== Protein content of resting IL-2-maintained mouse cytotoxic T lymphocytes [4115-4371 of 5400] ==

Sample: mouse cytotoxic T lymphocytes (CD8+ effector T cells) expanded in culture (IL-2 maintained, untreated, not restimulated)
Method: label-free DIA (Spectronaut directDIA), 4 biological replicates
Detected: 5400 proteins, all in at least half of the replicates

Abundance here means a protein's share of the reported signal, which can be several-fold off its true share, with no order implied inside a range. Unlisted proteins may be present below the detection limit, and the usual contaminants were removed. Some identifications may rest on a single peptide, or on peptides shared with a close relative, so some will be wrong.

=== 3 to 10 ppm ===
Abhd6
Acsl1
Aen
Ankrd52
Ankzf1
Arfrp1
Arid1b
Arid5a
Atp6v1b1
Aurka
B4galt6
Bcs1l
Brd1
Carmil2
Ccdc25
Ccnd2
Ccnl2
Cd84
Cdc26
Cdca2
Cep250
Cers4
Chchd6
Chid1
Ckmt1/Ckmt2
Cobll1
Commd4
Crbn
Cst3
Ctbs
Dctpp1
Dcxr
Dennd10
Dffa
Dhrs13
Dhx58
Dicer1
Dok1
Dph2
Dpp7
Dtd2
Eef1akmt4-Ece2/Eef1akmt4
Ehmt2
Eif4e2
Elp6
Emc6
Enah
Enpp4
Eomes
Epm2aip1
Epn1
Ercc3
Ercc4
Eri3
Espl1
Etnk1
Fam118b
Fam241a
Fundc2
Fxn
Gcc2
Gemin6
Gfap
Gng12
Golga7
Golgb1
Gpr68
Gzmd
Hacd2
Hdac6
Hdgfl3
Hsd17b11
Kdm6a
Kin
Klc3
Klhl25
Kras
Lef1
Lgals9
Lilrb4a
Llph
Lonp2
Lpcat1
Maip1
Mbnl3
Med15
Med4
Mettl13
Mettl2
Mocs3
Mrpl14
Mrpl20
Mrpl52
Mrps24
Mtnd1
Mtnd5
Mvk
Ndufa3
Ndufb8
Nefh
Nenf
Oxa1l
Oxsm
Pcm1
Pex5
Pgpep1
Phf14
Pkn2
Pla2g15
Plod3
Pofut2
Pole4
Polr3c
Pop4
Pou2f1
Ppox
Ppp3cc
Praf2
Prpf18
Prpf39
Psen1/Psen2
Ptpn18
Ptpn9
Pxk
Pxmp4
Q8WUR0 – Protein C19orf12 homolog
Rab24
Rab37
Rabgef1
Rabggtb
Rasa3
Reep4
Rex1bd
Rfx1
Rgs1
Rps6kb2
Rrad
Rrp36
Rsbn1
Sars2
Scaf8
Sde2
Slc25a22
Smarcad1
Snap47
Spty2d1
Stambp
Stau1
Sts
Surf1
Surf2
Syf2
Tacc1
Taf1
Tagln3
Tbc1d5
Tcirg1
Timm17a
Tmem106b
Tmem41b
Tmod2
Tomm7
Tox4
Tp53rkb
Trafd1
Trmt11
Tspan31
Ttc7a
Tube1
Uap1
Ubac1
Uprt
Utrn
Vps18
Vps37c
Vps39
Wbp4
Wdr73
Xkr5
Zbp1
Zbtb7a
Zfand2b
Zmym2
Znf706
Znrd2

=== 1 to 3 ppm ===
Aagab
Aar2
Adcy7
Aftph
Ahcyl1
Arhgap26
Arid2
Arl6ip4
Armt1
Banp
Bud13
Cactin
Champ1
Chchd1
Chmp6
Churc1
Cks1b
Coa3
Dym
Elp5
Emp3
Fhip2a
Fsaf1
Gemin7
Ggps1
Gpr171
Gramd4
Grn
Herc1
Hgsnat
Il2
Jakmip1
Kdsr
Knstrn
Lemd2
Mcrip1
Med16
Mroh1
Mrpl48
Ndufaf7
Otud5
Pcyox1
Pcyox1l
Pdcl
Pecam1
Pecr
Pex16
Phf3
Pinx1
Q8K039 – Uncharacterized protein KIAA1143 homolog
Ralgapb
Rras
Sdhaf2
Secisbp2
Smad4
Steep1
Tanc1
Tbc1d10b
Tbpl1
Tmed3
Tmem256
Tnfsf8
Tnip2
Top3b
Trappc2l
Ube4a
Ubr1
Vamp4
Vmp1
Vps51
Ypel5
Znhit6